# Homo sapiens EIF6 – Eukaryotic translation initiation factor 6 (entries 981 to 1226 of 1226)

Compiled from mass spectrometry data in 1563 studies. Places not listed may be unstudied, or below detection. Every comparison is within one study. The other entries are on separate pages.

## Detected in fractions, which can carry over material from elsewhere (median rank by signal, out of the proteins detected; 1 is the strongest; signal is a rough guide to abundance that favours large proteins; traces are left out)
- U2OS cells, nucleus	rank 630 of 2300 (2 studies, 340 to 920)
- MDA-MB-468 cells, culture medium	rank 650 of 2400 (1 study)
- LNCaP cells, extracellular vesicles	rank 850 of 3800 (1 study)
- iPSC-derived astrocytes, culture medium	rank 770 of 3100 (1 study)
- naive pluripotent stem cells, chromatin	rank 1100 of 5600 (1 study)
- C-33 A cells, cytoplasm	rank 670 of 2300 (1 study)
- iPSC-derived astrocytes, extracellular vesicles (Homo sapiens with JC polyomavirus)	rank 850 of 3600 (1 study)
- SK-N-BE(2)-C cells, plasma membrane	rank 990 of 4900 (1 study)
- HEK293 cells, nucleoplasm	rank 870 of 3700 (2 studies, 780 to 960)
- neuroblastoma xenograft, plasma membrane	rank 940 of 4300 (1 study)
- kidney organoids, extracellular matrix	rank 890 of 3500 (1 study)
- fetal cortex cerebroids, cellular CHAPS-soluble fraction	rank 790 of 2700 (1 study)
- Huh7 cells, nucleus	rank 990 of 4200 (1 study)
- NB-EBC1 cells, plasma membrane	rank 1100 of 5000 (1 study)
- Expi293F cells, extracellular vesicles	rank 840 of 2900 (1 study)
- NCI-H358 cells in decellularized lung scaffold, extracellular matrix extract (Homo sapiens with Rattus norvegicus)	rank 860 of 3000 (1 study)
- brain microvascular endothelial cells, extracellular vesicles	rank 850 of 2900 (1 study)
- KE-37 cells, centrosomes	rank 870 of 3000 (1 study)
- SU-DHL-5 cells, chromatin	rank 930 of 3400 (1 study)
- rhabdomyosarcoma cells, membranes	rank 1100 of 4500 (1 study)
- amniotic fluid, extracellular vesicles	rank 1000 of 4100 (2 studies, 870 to 1200)
- kidney organoids, cellular fraction	rank 1000 of 4100 (1 study)
- HEK293T cells, microsomes	rank 1300 of 6400 (1 study)
- pancreatic cancer cell lines, cell surface	rank 1000 of 3600 (1 study)
- lung cancer cell lines, culture medium	rank 1100 of 4100 (1 study)
- colorectal cancer cell lines, culture medium	rank 1100 of 4100 (1 study)
- ASC52telo cells, extracellular vesicles	rank 1100 of 3700 (1 study)
- brain white matter, myelin	rank 1300 of 4600 (1 study)
- cancer-associated fibroblasts, culture medium	rank 1200 of 4100 (1 study)
- A549 cells, late endosomes (Homo sapiens with Influenza A virus)	rank 1600 of 7200 (1 study)
- fibroblasts, cytosol (Homo sapiens with Murine respirovirus)	rank 1500 of 5900 (1 study)
- fibroblasts, cytosol	rank 1500 of 6100 (1 study)
- IMR-5 cells, plasma membrane	rank 1300 of 4500 (1 study)
- K562 cells, NP-40-soluble fraction	rank 1600 of 5400 (1 study)
- A549 cells, early endosomes (Homo sapiens with Influenza A virus)	rank 1900 of 7400 (1 study)
- Huh7 cells, cytoplasm	rank 1700 of 5700 (1 study)

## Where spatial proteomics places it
- cytosol	U2OS cells, HFFF2 cells, HaCaT cells
- nucleus	U2OS cells, THP-1 cells, HCT116 cells
- dense cytosol	MRC-5 cells, fibroblasts

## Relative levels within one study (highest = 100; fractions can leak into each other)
- SK-BR-3 cells 100, BT-549 cells 78, HCC1569 cells 76, HCC1937 cells 73, down to MCF7 cells 51
- MDA-MB-231 cells 100, BT-549 cells 70, HCC2157 cells 68, HCC1599 cells 63, down to HCC1937 cells 52
- HT-29 cells 100, RKO cells 48, induced pluripotent stem cells 41
- PL-21 cells 100, ME-1 cells 89, HEL92.1.7 cells 83, Kasumi-1 cells 76, down to SET-2 cells 40
- A375 cells 100, RPMI-7951 cells 75, SK-MEL-1 cells 55, SK-MEL-3 cells 50, down to SH-4 cells 29
- fractions of trophectoderm stem cells: whole 100, extracellular vesicles 63, nanovesicles 35
- CAL-33 cells 100, SK-N-AS cells 61, Jurkat cells 57, HEK293T cells 42
- RPE1 cells 100, U2OS cells 96, HCT116 cells 86, HEK293T cells 42
- HLF cells 100, HLE cells 96, SNU-387 cells 68, HuH-1 cells 67, down to SNU-182 cells 32
- SK-MEL-2 cells 100, SK-MEL-147 cells 95, NCI-H2030 cells 88, BLM cells 85, down to MCF7 cells 28
- SW1990 cells 100, PANC-1 cells 60, AsPC-1 cells 58, Panc 10.05 cells 51, down to MIA PaCa-2 cells 30
- GAMG cells 100, A549 cells 95, HepG2 cells 85, RKO cells 52, down to MCF7 cells 25
- HLF cells 100, HLE cells 96, SNU-387 cells 69, HuH-1 cells 68, down to SNU-182 cells 32
- NCI-H23 cells culture medium 100, NCI-H1975 cells culture medium 81, NCI-H1437 cells culture medium 43
- PANC-1 cells 100, PANC-1 and stellate cell co-culture 95, pancreatic stellate cells 48
- OVSAHO cells 100, ES-2 cells 64, JHOC-5 cells 61, SK-OV-3 cells 38, down to A2780 cells 15
- red blood cells 100, reticulocytes 53, bone marrow reticulocytes 25
- fractions of neural stem cells: nucleus 100, whole 44, cytosol 41
- K562 cells 100, MOLM-16 cells 67, NOMO-1 cells 34
- fractions of HEK293T cells: microsomes 100, REEP5-positive ER membrane vesicles 56, whole 55
- fractions of HEK293T cells: SEC61b-positive ER membrane vesicles 100, microsomes 73, whole 33

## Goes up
- human A549 lung carcinoma cells (lysate); actinomycin D + nutlin-3a vs untreated: 1.9-fold (n=3)
- primary B cells isolated from human peripheral blood and cultured; EBV infection (2 days) vs uninfected: 1.4-fold (n=3)
- primary B cells isolated from human peripheral blood and cultured; EBV infection (4 days) vs uninfected: 1.4-fold (n=3)
- primary B cells isolated from human peripheral blood and cultured; EBV infection (7 days) vs uninfected: 1.3-fold (n=3)
- concentrated conditioned medium of human bone marrow-derived multipotent stromal cells cultured in serum-free medium; CHIR99021 vs untreated: 1.7-fold (n=4)
- concentrated conditioned medium of human bone marrow-derived multipotent stromal cells cultured in serum-free medium; IFN-gamma vs untreated: 1.6-fold (n=4)
- concentrated conditioned medium of human bone marrow-derived multipotent stromal cells cultured in serum-free medium; CHIR99021 plus IFN-gamma vs untreated: 1.5-fold (n=4)
- human Calu-3 cells; SARS-CoV-2 infection (24 h) vs mock: 1.3-fold (n=3)
- primary chronic lymphocytic leukemia B cells from peripheral blood of patients, cultured ex vivo; 48 h after BCR stimulation vs before stimulation: 1.5-fold (n=6)
- primary chronic lymphocytic leukemia B cells from peripheral blood of patients, cultured ex vivo; 96 h after BCR stimulation vs before stimulation: 1.9-fold (n=6)
- colon tissue of patients with metastatic colorectal cancer; primary colorectal carcinoma vs normal adjacent mucosa: 2.1-fold (n=4)
- colorectal carcinoma tissue vs colorectal adenoma tissue; colorectal cancer vs adenoma: 1.7-fold (n=30)
- esophageal epithelial biopsies from adults; eosinophilic esophagitis vs healthy control: 1.8-fold (n=10)
- laser-microdissected epithelial cells from human fallopian tube lesions and high-grade serous carcinoma; invasive carcinoma vs FOXJ1-negative epithelium: 1.5-fold (n=6)
- cytosolic fraction of human HEK293 cells; Tim8b knockout vs wild type, both untreated: 1.7-fold (n=3)
- hepatic progenitor cells (day 9 of differentiation) derived from human embryonic stem cells; HNF4A SUMO consensus motif mutant (K365R, D367A) vs wild type, at day 9: 1.5-fold (n=4)
- ionizing radiation-induced senescent human hTERT RPE-1 cells; PRDX6 siRNA vs non-targeting siRNA, in senescent cells: 1.8-fold (n=8)
- laser-microdissected inner epidermis (excluding stratum corneum) of human skin biopsies; lesional psoriasis skin vs healthy control skin: 1.5-fold (n=8)
- human jejunal enteroids derived from adult stem cells; basal-out suspension culture vs Matrigel culture, both in differentiation medium for 6 days: 1.5-fold (n=4)
- human jejunal enteroids derived from adult stem cells; apical-out suspension culture vs Matrigel culture, both in differentiation medium for 6 days: 2-fold (n=4)
- human K029A melanoma cells; chronic BRAF-inhibitor resistant vs parental, both DMSO-treated: 2.3-fold (n=3)
- human K562 chronic myeloid leukemia cells and their imatinib-resistant derivative ImR; imatinib-resistant ImR vs parental K562, both drug-free: 1.6-fold (n=4)
- left ventricular myocardial tissue of human adults; aortic valve stenosis vs mitral valve regurgitation: 1.5-fold (n=17)
- liver tissue of patients with metastatic colorectal cancer vs colon tissue of patients with metastatic colorectal cancer; liver metastasis vs normal adjacent colon mucosa: 2.3-fold (n=4)
- human MDA-MB-231 triple-negative breast cancer cells; cisplatin-resistant vs cisplatin-sensitive: 1.6-fold (n=3)
- serum-free culture medium of human MDA-MB-231 breast cancer cells; palbociclib (7 days) vs DMSO: 1.3-fold (n=3)
- human MDA-MB-231 breast cancer cells vs human MCF-10A breast epithelial cells; MDA-MB-231 triple-negative breast cancer cells vs non-tumorigenic MCF-10A cells: 1.6-fold (n=9)
- human MDA-MB-435 cells; CPYPP (10 µM, 24 h) vs untreated: 1.6-fold (n=2)
- albumin-depleted conditioned medium from human MHCC97L hepatocellular carcinoma cells; SORT1 overexpression vs empty vector: 1.7-fold (n=3)
- mitochondria isolated from human MOLM-13 Cas9-expressing leukemia cells; COX4I1 sgRNA vs control sgRNA: 1.3-fold (n=3)
- formalin-fixed paraffin-embedded pancreas tissue from people; acinar cell carcinoma vs normal: 1.5-fold (n=9)
- laser-microdissected cells from formalin-fixed prostate tissue of a patient with signet ring cell carcinoma; signet ring carcinoma cells vs non-cancerous epithelial cells: 1.7-fold (n=3)
- human erythrocytes isolated from peripheral blood vs human circulating reticulocytes isolated from peripheral blood; erythrocytes vs circulating reticulocytes: 1.9-fold (n=4)
- human induced pluripotent stem cell-derived retinal pigment epithelium monolayers; 12 h after enzymatic dissociation vs undissociated monolayer: 1.4-fold (n=3)
- human induced pluripotent stem cell-derived retinal pigment epithelium monolayers; 48 h after enzymatic dissociation vs undissociated monolayer: 1.7-fold (n=3)
- human RKO colon carcinoma cells; vemurafenib-resistant vs vemurafenib-sensitive parental cells: 1.7-fold (n=7)
- human SKBR3 cells; 10-fold excess cysteine vs complete medium (24 h): 1.6-fold (n=3)
- chromatin fraction of human U2OS cells; H2O2 (60 min) vs untreated: 2.8-fold (n=4)
- human UM-Chor1 chordoma cells expressing Cas9; TBXT-inhibiting DARPin D4 vs control DARPin E3_5, both with non-targeting sgRNA: 2.1-fold (n=3)
- human UM-Chor1 chordoma cells expressing Cas9; TBXT-inhibiting DARPin D4 vs control DARPin E3_5, both with IGFBP3 knockout: 2.1-fold (n=3)
- urine of people in living kidney transplantation; recipients 1 year after transplantation vs donors before transplantation: 2.4-fold (n=4)
- human WERI-RB1 retinoblastoma cells; etoposide-resistant WERI-ETOR vs parental WERI-RB1: 2-fold (n=5)

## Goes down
- human 22Rv1 prostate cancer cells vs human RWPE-1 benign prostate epithelial cells; 22Rv1 prostate cancer cells vs benign RWPE-1 cells, both in MEM: 2.7-fold (n=3)
- human ASC/TERT1 adipose-derived mesenchymal stem cells carrying a control shRNA vector; osteogenic induction for 14 days vs growth medium (day 0), control shRNA cells: 1.6-fold (n=3)
- primary human brain astrocytes cultured from healthy cortical tissue; SARS-CoV-2 infection vs mock: 1.3-fold (n=3)
- human bone marrow-derived mesenchymal stromal cells expanded in culture; adipogenic differentiation (14 days) vs undifferentiated: 1.8-fold (n=5)
- human bone marrow reticulocytes vs human circulating reticulocytes isolated from peripheral blood; bone marrow (immature) reticulocytes vs circulating reticulocytes: 2-fold (n=4)
- human cerebral organoids derived from stem cells; day 43 vs day 0 of differentiation: 1.6-fold (n=4)
- human cerebral organoids derived from stem cells; day 70 vs day 0 of differentiation: 1.5-fold (n=4)
- human cerebral organoids derived from stem cells; day 120 vs day 0 of differentiation: 1.6-fold (n=4)
- conditioned basal media from primary human coronary artery smooth muscle cells; wild-type anastellin (30 µM, 24 h) vs untreated: 2.6-fold (n=3)
- conditioned basal media from primary human coronary artery smooth muscle cells; L37AY40A mutant anastellin (30 µM, 24 h) vs untreated: 1.7-fold (n=3)
- cultured human cells; STM METTL3 inhibitor vs DMSO: 1.6-fold (n=4)
- human neocortex-derived neuroepithelial stem cell cultures; 30 days of differentiation vs undifferentiated stem cells: 1.7-fold (n=3)
- human neocortex-derived neuroepithelial stem cell cultures; 60 days of differentiation vs undifferentiated stem cells: 1.7-fold (n=3)
- human neocortex-derived neuroepithelial stem cell cultures; 120 days of differentiation vs undifferentiated stem cells: 2.6-fold (n=2)
- human H1688 small cell lung cancer cells stably expressing ZsGreen; ADAM12S overexpression vs ZsGreen control: 1.7-fold (n=3)
- human HCT116 colorectal cancer cells; CSC-enriched spheroids in serum-free 3D culture vs adherent parental cells in serum-containing medium: 1.6-fold (n=3)
- human HEK293T cells; chronic heat stress 39 °C for 4 days vs 37 °C, wild type: 1.5-fold (n=3)
- human hematopoietic stem cells cultured ex vivo; day 11 vs day 7 of culture: 4-fold (n=4)
- human hiPSC-derived Ngn2-induced neurons vs human hiPSCs; Ngn2-induced neurons (18 days) vs hiPSCs: 3.1-fold (n=2)
- H9 human embryonic stem cells differentiating into induced neurons by NGN2 induction; day 2 vs day 0 of neuronal differentiation: 1.4-fold (n=2)
- H9 human embryonic stem cells differentiating into induced neurons by NGN2 induction; day 6 vs day 0 of neuronal differentiation: 1.3-fold (n=2)
- H9 human embryonic stem cells differentiating into induced neurons by NGN2 induction; day 8 vs day 0 of neuronal differentiation: 1.3-fold (n=2)
- H9 human embryonic stem cells differentiating into induced neurons by NGN2 induction; day 10 vs day 0 of neuronal differentiation: 1.5-fold (n=2)
- H9 human embryonic stem cells differentiating into induced neurons by NGN2 induction; day 12 vs day 0 of neuronal differentiation: 1.5-fold (n=2)
- human iPSC-derived cells carrying doxycycline-inducible NGN2, cultured feeder-free; day 7 of neuronal induction vs undifferentiated iPSCs: 1.5-fold (n=3)
- human iPSC-derived cells carrying doxycycline-inducible NGN2, cultured feeder-free; day 14 of neuronal induction vs undifferentiated iPSCs: 2.3-fold (n=3)
- human Ff-I01 iPSCs differentiated into hepatocyte-like cells in 2D culture; day 9 of differentiation vs day 0 iPSCs: 1.4-fold (n=3)
- human Ff-I01 iPSCs differentiated into hepatocyte-like cells in 2D culture; day 11 of differentiation vs day 0 iPSCs: 1.6-fold (n=3)
- human Ff-I01 iPSCs differentiated into hepatocyte-like cells in 2D culture; day 13 of differentiation vs day 0 iPSCs: 1.8-fold (n=3)
- human Ff-I01 iPSCs differentiated into hepatocyte-like cells in 2D culture; day 17 of differentiation vs day 0 iPSCs: 1.8-fold (n=2)
- human Ff-I01 iPSCs differentiated into hepatocyte-like cells in 2D culture; day 21 of differentiation vs day 0 iPSCs: 1.6-fold (n=3)
- lysosomes isolated by Lyso-IP from human K562 CRISPRi cells (total lysosomal extract); ATP6V1E1 knockdown vs non-targeting control: 1.4-fold (n=3)
- immortalized human KM155C25 skeletal muscle satellite cells; differentiation day 3 (72 h) vs proliferating myoblasts (day -1): 1.4-fold (n=3)
- immortalized human KM155C25 skeletal muscle satellite cells; differentiation day 4 (96 h) vs proliferating myoblasts (day -1): 1.5-fold (n=3)
- human LNCaP prostate cancer cells vs human RWPE-1 benign prostate epithelial cells; LNCaP prostate cancer cells vs benign RWPE-1 cells, both in MEM: 2-fold (n=3)
- human LUHMES cells differentiated towards neurons in culture; day 15 of differentiation vs day 0, wild type: 1.8-fold (n=3)
- single human MDA cells; fixed for 24 h (1) vs fresh: 1.5-fold (n=19)
- human PC3 prostate cancer cells vs human RWPE-1 benign prostate epithelial cells; PC3 prostate cancer cells vs benign RWPE-1 cells, both in MEM: 1.7-fold (n=3)
- human RD embryonal rhabdomyosarcoma cells; STAU1 knockdown vs control: 1.9-fold (n=3)
- human ReNcell neural stem cells differentiated into neurons; day 18 vs day 0 of neuronal induction, 2D culture: 1.4-fold (n=2)
- human ReNcell neural stem cells differentiated into neurons; day 8 vs day 0 of neuronal induction, 3D culture: 1.4-fold (n=2)
- human ReNcell neural stem cells differentiated into neurons; day 18 vs day 0 of neuronal induction, 3D culture: 1.5-fold (n=2)
- human SH-SY5Y neuroblastoma cells; differentiated vs undifferentiated, wild type: 1.6-fold (n=3)
- human SH-SY5Y neuroblastoma cells; FT671 vs DMSO, undifferentiated: 1.6-fold (n=3)
- human SH-SY5Y neuroblastoma cells infected with Trypanosoma cruzi; ST8Sia2 siRNA silencing vs transfection reagent alone, both infected with T. cruzi: 1.5-fold (n=3)
- human SH-SY5Y neuroblastoma cells; retinoic acid in 10% FBS for 6 days vs undifferentiated: 1.7-fold (n=3)
- human SH-SY5Y neuroblastoma cells; retinoic acid then retinoic acid plus TPA in 10% FBS for 6 days vs undifferentiated: 1.8-fold (n=3)
- human SH-SY5Y neuroblastoma cells; retinoic acid in 3% FBS for 6 days vs undifferentiated: 1.6-fold (n=3)
- human SH-SY5Y neuroblastoma cells; retinoic acid then retinoic acid plus TPA in 3% FBS for 6 days vs undifferentiated: 1.6-fold (n=3)
- human SKOV3-IP1 ovarian cancer cells; 500 nM decitabine vs untreated: 1.9-fold (n=3)
- human SW620 colorectal cancer cells; oxaliplatin vs untreated, both with OGT knockdown: 1.5-fold (n=3)
- formalin-fixed paraffin-embedded testis biopsies from men with azoospermia; Sertoli cell only syndrome vs obstructive azoospermia with normal spermatogenesis: 2.9-fold (n=9)
- urine of adult people; CKD stage 3 vs healthy controls: 2.8-fold (n=6)
- urine of adult people; CKD stage 5 vs healthy controls: 4.3-fold (n=6)

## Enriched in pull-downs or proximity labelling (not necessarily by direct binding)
- streptavidin pull-downs of biotinylated proteins from CD9-knockout human A549 lung epithelial cells; CD9-TurboID vs cytosolic TurboID, 30 min biotin: quantified only in CD9 uninfected 30 min (n=3)
- human cerebrospinal fluid peptides in the flow-through of mixed-mode anion exchange glycopeptide enrichment; nanoparticle set B enrichment vs no nanoparticles: quantified only in Nanoparticle B (n=2)
- Sid-bait resin pull-downs from human cultured cells; Sid bait pull-down vs resin without bait, untreated cells: quantified only in untreated, Sid (n=3)
- Sid-bait resin pull-downs from human cultured cells; Sid bait pull-down vs resin without bait, monensin-treated cells: quantified only in monensin, Sid (n=3)
- anti-EZH2 pull-downs from human DIPG007 diffuse midline glioma cells vs anti-IgG control pull-downs from human DIPG007 diffuse midline glioma cells; EZH2 pull-down vs IgG control: 3.5-fold (n=3)
- streptavidin pull-downs of BioID-labelled proteins from human Flp-In T-REx 293 cells; PIH1D1 BioID vs EGFP BioID, with FBS: quantified only in PIH1D1 FBS (n=3)
- streptavidin pull-downs of BioID-labelled proteins from human Flp-In T-REx 293 cells; PIH1D1 BioID vs EGFP BioID, starvation: quantified only in PIH1D1 starved (n=3)
- streptavidin pull-downs of BioID-labelled proteins from human Flp-In T-REx 293 cells; RPAP3 BioID vs EGFP BioID, with FBS: quantified only in RPAP3 FBS (n=3)
- streptavidin pull-downs of BioID-labelled proteins from human Flp-In T-REx 293 cells; UXT BioID vs EGFP BioID, with FBS: quantified only in UXT FBS (n=3)
- streptavidin pull-downs of BioID-labelled proteins from human Flp-In T-REx 293 cells; UXT BioID vs EGFP BioID, starvation: quantified only in UXT starved (n=3)
- anti-FLAG pull-downs from doxycycline-induced human Flp-In T-REx 293 stable cell lines; FLAG-SMG5 1-853 pull-down vs FLAG control: quantified only in SMG5 1-853 bait (n=4)
- tagged-bait pull-downs from human Flp-In T-REx 293 cells; ADAR1 p110 wild-type bait vs GFP control bait, interferon treated: 13-fold (n=3)
- chromatin immunoprecipitates from doxycycline-induced human H9-TCF7L1 embryonic stem cells; anti-FLAG (FLAG-TCF7L1) pull-down vs IgG control: quantified only in FLAG-TCF7L1 (n=3)
- streptavidin pull-downs of biotinylated nuclear proteins from human HCT116 cells; RBM42-APEX2 pull-down vs parental control without APEX2, both etoposide-treated: 2-fold (n=3)
- anti-DDX5 immunoprecipitates from human HCT116 cells; DDX5 IP vs IgG IP, mock-infected: quantified only in Mock DDX5 (n=2)
- anti-DDX5 immunoprecipitates from human HCT116 cells; DDX5 IP vs IgG IP, SINV-infected: quantified only in SINV DDX5 (n=3)
- anti-GFP pull-downs from human HCT116 cells; UTP4-GFP pull-down vs control: 2.9-fold (n=3)
- anti-GFP pull-downs from human HCT116 cells; GTPBP4-GFP pull-down vs untagged control: 4.4-fold (n=3)
- anti-GFP pull-downs from human HCT116 cells; GFP-Arx1 pull-down vs untagged control: 2.9-fold (n=3)
- anti-GFP pull-downs from human HCT116 cells; SPATA5-GFP pull-down vs untagged control: 2.8-fold (n=3)
- anti-GFP pull-downs from human HCT116 cells; PES1-GFP pull-down vs untagged control: 2.5-fold (n=5)
- GFP-trap pull-downs from human HCT116 cells; GTPBP4-GFP pull-down vs untagged control: 4.8-fold (n=3)
- Strep-tag pull-downs from human HEK293 cells; One-STrEP-LGP2 pull-down vs One-STrEP-Cherry pull-down: quantified only in LGP2 bait (n=3)
- streptavidin pull-downs of biotinylated proteins from human HEK293 Flp-In T-REx cells expressing FLAG-TurboID constructs; full-length RNPS1-TurboID vs NLS-TurboID control: 3-fold (n=4)
- streptavidin pull-downs of biotinylated proteins from human HEK293 Flp-In T-REx cells expressing Myc-UltraID constructs; full-length RNPS1-UltraID vs NLS-UltraID control: quantified only in RNPS1 full-length (n=4)
- anti-GFP pull-downs from human HEK293-derived cells; TTC33-EGFP pull-down vs non-tagged control: 2.2-fold (n=3)
- anti-HA pull-downs from human HEK293 cells; CPOX-HA pull-down vs mock: 2.2-fold (n=4)
- anti-FLAG pull-downs from human HEK293T cells; 3xFLAG-RRP1B pull-down vs empty FLAG vector, with non-targeting siRNA: quantified only in RRP1B siCTRL (n=3)
- anti-GFP chromatin pull-downs from human HEK293T cells with doxycycline-induced GFP-tagged protein; ZBTB7A-GFP pull-down vs GFP alone: quantified only in ZBTB7A-GFP (n=2)
- streptavidin pull-downs from human HEK293T cells expressing miniTurbo; G4PID pull-down vs miniTurbo alone: quantified only in G4PID (n=3)
- anti-FLAG pull-downs from human HEK293T cells transfected with N-terminal Strep-Flag-tagged constructs; CEP70 CC1-2 fragment pull-down vs RAF1 control pull-down: 2.7-fold (n=6)
- anti-FLAG pull-downs from human HEK293T cells; FLAG-SpCas9 wild type pull-down vs FLAG empty vector: 3.4-fold (n=3)
- anti-FLAG pull-downs from human HEK293T cells; FLAG-SpCas9 EAAE mutant pull-down vs FLAG empty vector: 3.1-fold (n=2)
- anti-dsRNA antibody pull-downs from RNase T1-treated human HEK293T cell lysate; K1 anti-dsRNA antibody pull-down vs control, after RNase T1 treatment: 2.5-fold (n=4)
- anti-FLAG pull-downs from human HEK293T cells; RPL19-9xFLAG pull-down vs parental HEK293T pull-down: 13-fold (n=4)
- anti-FLAG pull-downs from human HEK293T cells; RPL28-9xFLAG pull-down vs parental HEK293T pull-down: 12-fold (n=4)
- anti-His magnetic bead pull-downs from lysates of human Huh7 cells; His-VHHp62 pull-down vs beads without VHHp62: 2.1-fold (n=3)
- anti-FLAG pull-downs from human LS174T colon epithelial cells; IRE1β-FLAG pull-down vs control without transgene: quantified only in IRE1β-FLAG (n=3)
- anti-EVI1 immunoprecipitates from nuclear lysates of human MUTZ3 cells vs IgG control immunoprecipitates from nuclear lysates of human MUTZ3 cells; EVI1 IP vs IgG IP, in 4x PLASS control cells: quantified only in EVI1 IP PLASS (n=3)
- anti-EVI1 immunoprecipitates from nuclear lysates of human MUTZ3 cells vs IgG control immunoprecipitates from nuclear lysates of human MUTZ3 cells; EVI1 IP vs IgG IP, in 4x PLDLS cells: quantified only in EVI1 IP PLDLS (n=3)
- anti-HA pull-downs from human SH-SY5Y cells stably expressing HA-FLAG-tagged proteins; HA-FLAG-CCNF pull-down vs HA-FLAG-TBC1D7 pull-down: quantified only in CCNF bait (n=3)
- streptavidin-enriched proteins from human SJSA-1 cells photo-crosslinked with clickable probes; probe 2 vs Navtemadlin alone without probe: quantified only in Probe 2 (n=4)
- BioID proximity-labelled proteins from human T-REx HEK293 cells; NS2A BioID vs negative control: 9.4-fold (n=3)
- BioID proximity-labelled proteins from human T-REx HEK293 cells; NS2B BioID vs negative control: 6.5-fold (n=4)
- immunoprecipitates from human U2OS cells; anti-SUMO2/3 IP vs control IgG IP, in SENP3 knockout cells: 2-fold (n=3)
- streptavidin pull-downs from human U87MG glioma cells; surface-biotinylated capture vs control capture, hypoxia: 8.1-fold (n=3)
- pull-downs from lysates of BRCA1-corrected human UWB1.289 ovarian cancer cells; MXP probe pull-down vs DMSO beads: quantified only in Corrected MXP (n=2)
- pull-downs from lysates of BRCA1-corrected human UWB1.289 ovarian cancer cells; MXP probe pull-down vs negative-control probe MXP-NC: quantified only in Corrected MXP (n=2)

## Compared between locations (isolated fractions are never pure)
- Homo sapiens; embryonal carcinoma cells vs foreskin fibroblasts: 1.9-fold higher (n=3)
- extracellular vesicles isolated by density gradient from postmortem brain tissue of individuals with Alzheimer's disease; density fraction 4 (endo-lysosomal-enriched EVs) vs fraction 1 (plasma membrane-enriched EVs): 1.6-fold lower (n=8)
- extracellular vesicles isolated by density gradient from postmortem brain tissue of individuals with Alzheimer's disease; density fraction 8 vs fraction 1: 8.8-fold lower (n=5)
- Homo sapiens CD4+ T cells; nucleus vs cytosol, resting cells: 2.1-fold lower (n=3)
- Homo sapiens CD4+ T cells; membrane/organelle fraction vs cytosol, resting cells: 2.1-fold lower (n=3)
- Homo sapiens cultured cells; nucleus vs cytoplasm in mock-infected cells: 4.6-fold higher (n=4)
- laser-capture microdissected formalin-fixed lung tissue from humans; fibroblastic foci vs IPF alveoli: 2.6-fold lower (n=12)
- Homo sapiens foreskin fibroblasts; nuclear vs cytoplasmic fraction, mock-infected: 4.2-fold higher (n=3)
- Homo sapiens; HCT116 vs HCT15 cells, both with BSA vehicle: 1.5-fold higher (n=6)
- human HEK293T cells expressing cleavable epitope-tagged REEP5; microsomes vs cell lysate: 1.6-fold higher (n=3)
- human HEK293T cells expressing cleavable epitope-tagged SEC61b; microsomes vs cell lysate: 2.2-fold higher (n=3)
- Homo sapiens; HLE cells vs PH5CH hepatocytes: 1.7-fold higher (n=3)
- Homo sapiens; HT-29 cells vs iPSCs: 2.3-fold higher (n=3)
- Homo sapiens; Huh-7 Lunet hepatoma cells vs HEK293 cells: 2.2-fold higher (n=4)
- Homo sapiens; KURAMOCHI vs OVSAHO cells: 4-fold lower (n=6)
- Homo sapiens; KURAMOCHI vs CAOV3 cells: 1.6-fold higher (n=6)
- Homo sapiens; low-density vs normal-density neutrophils, both after surgery: 2.6-fold higher (n=4)
- human neural stem cells; nucleus vs whole cell input: 2.2-fold higher (n=4)
- human neural stem cells; nucleus vs cytosol: 2.4-fold higher (n=4)
- Homo sapiens; stroma vs tumor epithelium: 1.8-fold lower (n=15)
- Homo sapiens; PC3 vs 22RV1 cells, both vehicle controls in full medium: 2.5-fold higher (n=2)
- human SW480 colorectal cancer cells; small extracellular vesicles vs cell lysate: 7-fold lower (n=3)
- human SW480 colorectal cancer cells; large extracellular vesicles vs cell lysate: 4.2-fold lower (n=3)
- human SW480 colorectal cancer cells; small membrane-bound remnants vs cell lysate: 4.3-fold lower (n=3)
- human SW620 colorectal cancer cells; small extracellular vesicles vs cell lysate: 6.8-fold lower (n=3)
- human SW620 colorectal cancer cells; large extracellular vesicles vs cell lysate: 3.7-fold lower (n=3)
- human SW620 colorectal cancer cells; small membrane-bound remnants vs cell lysate: 2.5-fold lower (n=3)
- Homo sapiens trophectoderm stem cells; extruded nanovesicles vs whole cell lysate: 3.4-fold lower (n=5)

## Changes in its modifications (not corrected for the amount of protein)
- S175 phosphorylation (P56537): human retinal pigment epithelial cells; okadaic acid vs untreated: 2.6-fold higher (n=3)
- S235 phosphorylation (P56537): human cardiac myocytes (HCM) in culture; 10% serum (10 min) vs untreated: 2-fold higher (n=4)
- S235 phosphorylation (P56537): human HaCaT cells; 10% serum (10 min) vs untreated: 2.6-fold higher (n=4)
- S235 phosphorylation (P56537): human ML-1 cells; 10% serum (10 min) vs untreated: 1.5-fold higher (n=4)
- S239 phosphorylation (P56537): human A549 cells; HBSS starvation (1 h) vs fed DMEM: 1.7-fold higher (n=6)
- S239 phosphorylation (P56537): human retinal pigment epithelial cells; okadaic acid vs untreated: 3.5-fold higher (n=3)
- S239 and/or T245 phosphorylation (P56537): differentiated human SGBS adipocytes at day 12; 2 µM rosiglitazone vs solvent control: 2.9-fold higher (n=4)
- S243 phosphorylation (P56537): human NCI-H358 lung cancer cells; MRTX1257 (24 h) vs DMSO: 1.4-fold higher (n=4)
- S243 phosphorylation (P56537): human retinal pigment epithelial cells; okadaic acid vs untreated: 4.5-fold higher (n=3)
- S243 phosphorylation (P56537): human pluripotent stem cells differentiating into cerebral organoids; 8 days vs 0 min of differentiation: 1.5-fold lower (n=4)
- S243 phosphorylation (P56537): human SW-480 colorectal adenocarcinoma cells; LB-100 (4 µM, 12 h) vs untreated: 1.5-fold higher (n=4)
- S243 phosphorylation (P56537): CMAS knockout THP-1 macrophages stimulated with LPS; lipid-tethered Siglec-9 glycopolypeptide vs vehicle, both with LPS for 5 min: 1.6-fold higher (n=3)
- S87 phosphorylation (P56537): human BT-474 cells; 10% serum (10 min) vs untreated: 2.4-fold lower (n=4)
- T245 phosphorylation (P56537): human SW837 colorectal cancer cells; MRTX1257 (24 h) vs DMSO: 1.3-fold higher (n=4)